Synaptophysin (SYP), Homo sapiens

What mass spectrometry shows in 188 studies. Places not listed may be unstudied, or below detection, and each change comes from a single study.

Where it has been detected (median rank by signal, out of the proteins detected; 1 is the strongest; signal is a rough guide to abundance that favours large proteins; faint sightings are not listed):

• perirhinal cortex: no. 41 of 4900 (1 study)
• temporal cortex: no. 49 of 4800 (2 studies, 43 to 55)
• CA1 region of hippocampus: no. 55 of 5300 (1 study)
• entorhinal cortex: no. 71 of 4800 (1 study)
• cerebral cortex: no. 95 of 5500 (5 studies, 74 to 210)
• amygdala: no. 65 of 1700 (1 study)
• hippocampus: no. 110 of 4100 (4 studies, 62 to 1300)
• brain: no. 140 of 4300 (6 studies, 30 to 1700)
• temporal lobe: no. 130 of 3800 (1 study)
• dentate gyrus: no. 210 of 4900 (1 study)
• cerebellum: no. 200 of 3700 (5 studies, 48 to 1600)
• frontal cortex: no. 200 of 3500 (6 studies, 48 to 600)
• parietal cortex: no. 210 of 3700 (1 study)
• pheochromocytoma cells: no. 220 of 3600 (1 study)
• brainstem: no. 240 of 4000 (1 study)
• motor cortex: no. 220 of 3000 (1 study)
• dorsolateral prefrontal cortex: no. 220 of 2800 (1 study)
• occipital cortex: no. 290 of 3800 (1 study)
• middle temporal gyrus: no. 310 of 3200 (1 study)
• induced neurons: no. 440 of 5900 (5 studies, 210 to 3000)
• substantia nigra: no. 350 of 3200 (4 studies, 180 to 900)
• premotor cortex: no. 370 of 3700 (1 study)
• iPSC-derived neurons: no. 520 of 6900 (5 studies, 290 to 1100)
• olfactory bulb: no. 360 of 3000 (2 studies, 99 to 620)
• hippocampal graft (Homo sapiens with Mus musculus): no. 590 of 7600 (1 study)
• prefrontal cortex: no. 270 of 1600 (3 studies, 79 to 920)
• sensorimotor cortex: no. 380 of 3200 (1 study)
• iPSC-derived dopaminergic neurons: no. 690 of 8800 (1 study)
• temporal artery: no. 500 of 4200 (1 study)
• iPSC-derived midbrain dopaminergic neurons: no. 660 of 6800 (2 studies, 160 to 1100)
• medulla oblongata: no. 480 of 2900 (1 study)
• retina: no. 620 of 4100 (2 studies, 490 to 760)
• cerebellar cortex: no. 470 of 1500 (1 study)
• white matter: no. 650 of 2600 (5 studies, 210 to 1700)
• BE(2)-C cells: no. 1100 of 5400 (2 studies, 1000 to 1100)
• prostate tumor orthograft (Homo sapiens with Mus musculus): no. 800 of 3000 (1 study)
• Merkel cell carcinoma xenograft tumor (Homo sapiens with Mus musculus): no. 1500 of 11000 (1 study)
• cortical organoids: no. 1100 of 4900 (3 studies, 770 to 2800)
• meninges: no. 770 of 2400 (1 study)
• pancreatic islets: no. 1200 of 5200 (2 studies, 1000 to 1400)
• occipital artery: no. 1100 of 4200 (1 study)
• NCI-H660 cells: no. 1800 of 9500 (1 study)
• high-grade glioma: no. 1100 of 3500 (2 studies, 770 to 1500)
• NB1 cells: no. 1800 of 8300 (2 studies, 1700 to 1900)
• pancreatic neuroendocrine neoplasm: no. 1700 of 7000 (1 study)
• mammary xenograft tumor (Homo sapiens with Mus musculus): no. 1900 of 8100 (1 study)
• cerebrospinal fluid: no. 620 of 900 (1 study)
• IMR-32 cells: no. 1200 of 3200 (1 study)
• KCNR cells: no. 2100 of 8700 (1 study)
• glioblastoma: no. 1500 of 4300 (2 studies, 1100 to 1900)
• differentiated neural progenitor cells: no. 1800 of 5900 (1 study)
• brain organoids (Homo sapiens with Oropouche virus): no. 1700 of 5200 (1 study)
• paraganglioma: no. 1400 of 3500 (1 study)
• MAST109 cells: no. 2200 of 8700 (1 study)
• craniopharyngioma: no. 1500 of 3600 (1 study)
• SK-N-BE(2)-C cells: no. 1900 of 4700 (1 study)
• Purkinje cells: no. 1600 of 3400 (1 study)
• breast: no. 2400 of 7300 (1 study)
• iPSC-derived cortical neurons: no. 2100 of 5500 (2 studies, 120 to 4100)
• Mast97 cells: no. 2700 of 8700 (1 study)
• telencephalic organoids: no. 2200 of 5900 (1 study)
• SK-N-BE(2) cells: no. 2400 of 6600 (2 studies, 1600 to 3100)
• MKL-1 cells (Homo sapiens with Merkel cell polyomavirus): no. 1800 of 3900 (1 study)
• iPSC-derived neuronal cells: no. 2600 of 7600 (1 study)
• 22Rv1 cells: no. 2300 of 6000 (3 studies, 1700 to 2800)
• cerebral organoids: no. 2500 of 6500 (6 studies, 820 to 3400)
• SH-SY5Y cells: no. 2800 of 7500 (11 studies, middle half 2400 to 4500)
• NCI-H2030 cells: no. 2700 of 6200 (1 study)
• stem cell-derived islets: no. 2400 of 4700 (1 study)
• A673 cells: no. 2800 of 6300 (1 study)
• iPSC-derived neural cells: no. 3300 of 8300 (1 study)
• neurons: no. 2800 of 5800 (1 study)
• SK-N-BE(2) cells (Homo sapiens with Human alphaherpesvirus 3): no. 2800 of 5600 (1 study)
• pluripotent stem cell-derived neurons: no. 2400 of 4100 (1 study)
• COR-L24 cells: no. 3500 of 8500 (1 study)
• WaGa cells (Homo sapiens with Merkel cell polyomavirus): no. 2500 of 4200 (1 study)
• adrenal gland: no. 3200 of 6300 (1 study)
• lung: no. 3900 of 8800 (1 study)
• double-positive cells: no. 3100 of 5800 (1 study)
• A549 cells (Homo sapiens with Simian adenovirus Y25 with Severe acute respiratory syndrome coronavirus 2): no. 3300 of 6400 (1 study)
• medulloblastoma: no. 3800 of 7700 (2 studies, 3200 to 4400)
• thoracic aorta: no. 3600 of 6800 (1 study)
• TT cells: no. 4000 of 8100 (1 study)
• HEK293 Flp-In cells: no. 4200 of 8400 (1 study)
• HEK293T cells: no. 4000 of 7400 (7 studies, 3500 to 6200)
• Flp-In 293 cells: no. 4100 of 7700 (1 study)
• midbrain organoids: no. 3700 of 6300 (1 study)
• medulloblastoma tumor: no. 4400 of 8300 (1 study)
• LGG275 astrocytoma cells: no. 3500 of 5300 (1 study)
• Caco-2 cells (Homo sapiens with Severe acute respiratory syndrome coronavirus 2): no. 4200 of 7400 (1 study)
• Caco-2 cells: no. 4200 of 7400 (1 study)
• SW480 cells: no. 4300 of 7400 (2 studies, 3300 to 5300)
• stem cell-derived cerebral organoids: no. 3800 of 5600 (1 study)
• 293T cells (Homo sapiens with Severe acute respiratory syndrome coronavirus 2): no. 4400 of 7600 (1 study)
• induced pluripotent stem cells: no. 4500 of 7900 (3 studies, 3800 to 4800)
• 293T cells: no. 4400 of 7600 (1 study)
• HEK293 cells: no. 4400 of 7300 (5 studies, 3700 to 5700)
• Calu-3 cells: no. 4700 of 7400 (1 study)
• D283 Med cells: no. 5400 of 9600 (1 study)
• Calu-3 cells (Homo sapiens with Severe acute respiratory syndrome coronavirus 2): no. 4800 of 7400 (1 study)
• SW620 cells: no. 4800 of 7200 (2 studies, 4300 to 5300)
• MCF-7 cells: no. 5000 of 7400 (1 study)
• synovial membrane: no. 4800 of 7000 (1 study)
• SK-MEL-28 cells: no. 6000 of 11000 (1 study)
• Huh7 cells: no. 5300 of 7600 (1 study)
• T-REx-293 cells: no. 6100 of 8900 (1 study)

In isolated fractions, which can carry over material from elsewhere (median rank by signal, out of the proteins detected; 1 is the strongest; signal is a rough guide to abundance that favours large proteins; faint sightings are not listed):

• prefrontal cortex, small extracellular vesicles: no. 6 of 510 (1 study)
• middle frontal gyrus, membranes: no. 30 of 1700 (1 study)
• prefrontal cortex, large extracellular vesicles: no. 47 of 1100 (1 study)
• substantia nigra, synaptosomes: no. 67 of 1100 (1 study)
• frontal cortex, extracellular matrix: no. 94 of 900 (1 study)
• NBL-S cells, plasma membrane: no. 240 of 4800 (1 study)
• brain, extracellular vesicles: no. 170 of 2400 (2 studies, 52 to 290)
• hippocampus, RIPA buffer extract: no. 230 of 4200 (1 study)
• white matter, extracellular vesicles: no. 230 of 3500 (1 study)
• cerebral cortex, synaptoneurosomes: no. 320 of 5400 (1 study)
• cerebral cortex, microvessels: no. 350 of 6100 (1 study)
• retina, RIPA buffer extract: no. 340 of 4600 (1 study)
• frontal cortex, aggregate-depleted supernatant: no. 210 of 1500 (1 study)
• frontal cortex, high-speed pellet: no. 180 of 1100 (1 study)
• brain, sarkosyl-insoluble fraction: no. 330 of 2500 (1 study)
• NB-EBC1 cells, plasma membrane: no. 470 of 5000 (1 study)
• prefrontal cortex, extracellular vesicles: no. 200 of 820 (1 study)
• SK-N-BE(2)-C cells, plasma membrane: no. 490 of 4900 (1 study)
• hippocampus, extracellular vesicles: no. 220 of 870 (1 study)
• neuroblastoma xenograft, plasma membrane: no. 490 of 4300 (1 study)
• cingulate gyrus, sarkosyl-insoluble fraction: no. 290 of 1100 (1 study)
• angular gyrus, sarkosyl-insoluble fraction: no. 760 of 7500 (1 study)
• T128 cells, cell surface: no. 490 of 2800 (1 study)
• fetal cortex cerebroids, insoluble extracellular matrix fraction: no. 490 of 2500 (1 study)
• brain white matter, myelin: no. 780 of 4600 (1 study)
• NGP cells, plasma membrane: no. 880 of 5500 (1 study)
• Kelly cells, plasma membrane: no. 690 of 3400 (1 study)
• frontal cortex, sarkosyl-insoluble fraction: no. 570 of 2100 (1 study)
• angular gyrus, Sarkosyl-soluble fraction: no. 920 of 4000 (1 study)
• retina, lysis buffer extract: no. 1100 of 4400 (1 study)
• hippocampus, lysis buffer extract: no. 1200 of 4300 (1 study)

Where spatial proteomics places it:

• plasma membrane (UniProt gives cytoplasmic vesicle and secretory vesicle): HEK293 cells

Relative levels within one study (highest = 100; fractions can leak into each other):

• COR-L24 cells 100, TT cells 62, KYSE-270 cells 1

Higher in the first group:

• 22Rv1 prostate cancer cells vs benign RWPE-1 cells, both in MEM — human 22Rv1 prostate cancer cells vs human RWPE-1 benign prostate epithelial cells — quantified only in 22Rv1 (n=3)
• term vs second trimester gestation — extracellular vesicles isolated from human amniotic fluid — 2.2x (n=6)
• day 43 vs day 0 of differentiation — human cerebral organoids derived from stem cells — 1.3x (n=4)
• day 70 vs day 0 of differentiation — human cerebral organoids derived from stem cells — 1.7x (n=4)
• day 120 vs day 0 of differentiation — human cerebral organoids derived from stem cells — 1.8x (n=4)
• doxycycline-induced EWSR1-ERG knockdown vs untreated — human CHLA-25 Ewing sarcoma cells with doxycycline-inducible EWSR1-ERG shRNA — 2x (n=3)
• neurons vs neural progenitor cells — cortical neurons differentiated from human induced pluripotent stem cells vs neural progenitor cells differentiated from human induced pluripotent stem cells — quantified only in Neurons (n=6)
• cortical organoids (IDMA medium) vs undifferentiated iPSCs — 10-week cortical organoids differentiated from human induced pluripotent stem cells vs human induced pluripotent stem cells (UCLiOO017-A-1 line) — quantified only in IDMA organoid (n=3)
• cortical organoids (BrainPhys medium) vs undifferentiated iPSCs — 10-week cortical organoids differentiated from human induced pluripotent stem cells vs human induced pluripotent stem cells (UCLiOO017-A-1 line) — quantified only in BrainPhys organoid (n=3)
• 14 days of differentiation (PBS) vs undifferentiated — human neural stem cells differentiated in culture for 14 days vs human neural stem cells in culture — 8x (n=3)
• doxycycline-induced EWSR1-ERG knockdown vs untreated — human EW-3 Ewing sarcoma cells with doxycycline-inducible EWSR1-ERG shRNA — 2.5x (n=3)
• 5 µM FRB44 vs untreated — patient-derived GNS166 glioma stem cells cultured as adherent neural stem cell cultures — quantified only in FRB44 (n=4)
• 5 µM FRB56 vs untreated — patient-derived GNS166 glioma stem cells cultured as adherent neural stem cell cultures — quantified only in FRB56 (n=4)
• YRDC knockdown vs control knockdown, both in high threonine medium — human GSC456 glioblastoma stem cells — 1.5x (n=4)
• KRAS G13D vs wild-type KRAS expression — human HEK293 Flp-In T-REx cells with tetracycline-induced KRAS-APEX2 fusion — 1.6x (n=3)
• NDUFS6 knockout vs wild type — human HEK293T cells — 1.6x (n=3)
• PHLDA1 silencing vs control shRNA — human IMR-32 neuroblastoma cells stably transduced with shRNA lentivirus — 1.8x (n=5)
• Ngn2-induced neurons (18 days) vs hiPSCs — human hiPSC-derived Ngn2-induced neurons vs human hiPSCs — 62x (n=2)
• day 1 vs day 0 of neuronal differentiation — H9 human embryonic stem cells differentiating into induced neurons by NGN2 induction — 5.2x (n=2)
• day 2 vs day 0 of neuronal differentiation — H9 human embryonic stem cells differentiating into induced neurons by NGN2 induction — 12x (n=2)
• day 4 vs day 0 of neuronal differentiation — H9 human embryonic stem cells differentiating into induced neurons by NGN2 induction — 15x (n=2)
• day 6 vs day 0 of neuronal differentiation — H9 human embryonic stem cells differentiating into induced neurons by NGN2 induction — 21x (n=2); this study has 6 more such comparisons
• 9 days of differentiation vs undifferentiated iPSCs — human iPSC-derived NGN2-induced glial-free excitatory neurons (igNeurons) differentiated from iPSCs — 52x (n=3)
• day 40 neurons vs undifferentiated iPSCs — human iPSC-derived NGN2-induced glial-free excitatory neurons (igNeurons) differentiated from iPSCs — 190x (n=3)
• day 3 of neuronal differentiation vs undifferentiated iPSCs — human KOLF2.1J iPSCs differentiated into neurons in culture — 15x (n=5)
• day 7 of neuronal differentiation vs undifferentiated iPSCs — human KOLF2.1J iPSCs differentiated into neurons in culture — 27x (n=5)
• day 10 of neuronal differentiation vs undifferentiated iPSCs — human KOLF2.1J iPSCs differentiated into neurons in culture — 26x (n=5)
• day 14 of neuronal differentiation vs undifferentiated iPSCs — human KOLF2.1J iPSCs differentiated into neurons in culture — 37x (n=5); this study has 2 more such comparisons
• day 5 vs day 0 of doxycycline-induced NGN3 differentiation — human NGN3-inducible iPSC-derived neurons (NGN3m line) differentiated in culture — quantified only in Day 5 (n=3)
• day 5 vs day 3 of doxycycline-induced NGN3 differentiation — human NGN3-inducible iPSC-derived neurons (NGN3m line) differentiated in culture — 7x (n=3)
• ATP6V1E1 knockdown vs non-targeting control — lysosomes isolated by Lyso-IP from human K562 CRISPRi cells (total lysosomal extract) — 1.6x (n=3)
• day 15 of differentiation vs day 0, wild type — human LUHMES cells differentiated towards neurons in culture — 20x (n=3)
• large cell neuroendocrine carcinoma vs adenocarcinoma — early-stage non-small cell lung cancer tumours — 1.9x (n=10)
• FGF2 (24 h) vs control — human MCF-7 breast cancer cells — quantified only in FGF2 24 h (n=3)
• FGF4 (24 h) vs control — human MCF-7 breast cancer cells — quantified only in FGF4 24 h (n=3)
• signet ring carcinoma cells vs non-cancerous epithelial cells — laser-microdissected cells from formalin-fixed prostate tissue of a patient with signet ring cell carcinoma — quantified only in signet ring cells (n=3)
• retinoic acid (7 days) vs vehicle — human SH-SY5Y neuroblastoma cells — quantified only in RA 7 d (n=3)
• differentiated vs undifferentiated, wild type — human SH-SY5Y neuroblastoma cells — 3.4x (n=3)
• retinoic acid in 10% FBS for 6 days vs undifferentiated — human SH-SY5Y neuroblastoma cells — 2.3x (n=3)
• retinoic acid then retinoic acid plus TPA in 10% FBS for 6 days vs undifferentiated — human SH-SY5Y neuroblastoma cells — 2.8x (n=3)
• retinoic acid in 3% FBS for 6 days vs undifferentiated — human SH-SY5Y neuroblastoma cells — 2.8x (n=3)
• retinoic acid then retinoic acid plus TPA in 3% FBS for 6 days vs undifferentiated — human SH-SY5Y neuroblastoma cells — 2.7x (n=3)
• day 60 vs day 40 — intact dorsal forebrain-enriched telencephalic organoids grown from human H9 embryonic stem cells — 1.5x (n=3)
• 1 nM R1881 for 28 h vs DMSO — human VCaP prostate cancer cells after 2 days in hormone-deprived medium — 2x (n=3)

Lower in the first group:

• Alzheimer's disease vs age-matched controls — angular gyrus of human brain, sarkosyl-insoluble fraction — 1.6x (n=44)
• chronic heat stress 39 °C for 4 days vs 37 °C, wild type — human HEK293T cells — 1.8x (n=3)
• chronic heat stress 39 °C for 4 days vs 37 °C, Hsp90α knockout — human HEK293T cells — 2x (n=3)
• NDUFAF1 knockout vs wild type — human HEK293T cells — 1.8x (n=3)
• miR-34a vs negative control siRNA — human HEK293T cells — 1.4x (n=5)
• abasic-modified miR-34a vs negative control siRNA — human HEK293T cells — 1.4x (n=5)
• MARCHF6 knockout vs non-targeting control — human HEK293T cells — 1.5x (n=3)
• 48 h after enzymatic dissociation vs undissociated monolayer — human induced pluripotent stem cell-derived retinal pigment epithelium monolayers — 1.4x (n=3)
• differentiation for 10 days vs undifferentiated, wild type — human SH-SY5Y neuroblastoma cells — quantified only in WT undifferentiated (n=3)

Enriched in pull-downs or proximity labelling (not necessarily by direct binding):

• APEX2-CFTR WT pull-down vs non-transfected cells — streptavidin pull-downs of biotinylated proteins from human HEK293 cells — quantified only in APEX2-CFTR WT (n=3)
• late endosome/lysosome APEX2 (LAMTOR1) vs cytosolic APEX2 (NES) — streptavidin pull-downs of APEX2-biotinylated proteins from human HEK293T cells — 2.2x (n=3)

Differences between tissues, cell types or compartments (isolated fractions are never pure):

• density fraction 8 vs fraction 1 — extracellular vesicles isolated by density gradient from postmortem brain tissue of individuals with Alzheimer's disease — 2.4x higher (n=5)
• isolated cerebral vessels vs bulk cortical tissue — cortical brain tissue of healthy adult humans — 8.1x lower (n=4)
• hSYN1::dTomato+ neurons vs SOX2::EGFP+ progenitors at day 40 — Homo sapiens — 2.2x higher (n=3)
• hSYN1::dTomato+ neurons vs SOX2::EGFP+ progenitors at day 60 — Homo sapiens — 2.6x higher (n=3)
• hSYN1::dTomato+ neurons vs SOX2::EGFP+ progenitors at day 90 — Homo sapiens — 2x higher (n=3)
• hSYN1::dTomato+ neurons vs SOX2::EGFP+ progenitors at day 120 — Homo sapiens — 2x higher (n=3)
• islets vs exocrine tissue, non-pregnant — Homo sapiens — 9.7x higher (n=6)
• PC3 vs 22RV1 cells, both vehicle controls in full medium — Homo sapiens — quantified only in 22RV1 control (n=2)
• large EVs vs small EVs, both from non-demented controls — Homo sapiens prefrontal cortex — 6.9x lower (n=3, technical repeats)
• white matter vs cortex in control brain — laser-microdissected formalin-fixed post-mortem human brain tissue — 21x lower (n=3)

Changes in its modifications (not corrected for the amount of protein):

• Y81 phosphorylation (P08247): pancreatic tumor vs non-tumor tissue — human pancreatic tissue — 4.6x lower (n=15)